Homo sapiens FAM135B (Protein FAM135B)

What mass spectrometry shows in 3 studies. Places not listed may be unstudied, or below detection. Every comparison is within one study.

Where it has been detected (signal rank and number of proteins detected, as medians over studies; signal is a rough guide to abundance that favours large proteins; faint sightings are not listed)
- heart left ventricle — #1500 of 2500 (1 study)
- HUVEC — #3600 of 6500 (1 study)

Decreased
- TBXT-inhibiting DARPin D4 vs control DARPin E3_5, both with non-targeting sgRNA [human UM-Chor1 chordoma cells expressing Cas9]: quantified only in control (n=3)
- TBXT-inhibiting DARPin D4 vs control DARPin E3_5, both with IGFBP3 knockout [human UM-Chor1 chordoma cells expressing Cas9]: quantified only in IGFBP3 KO (n=3)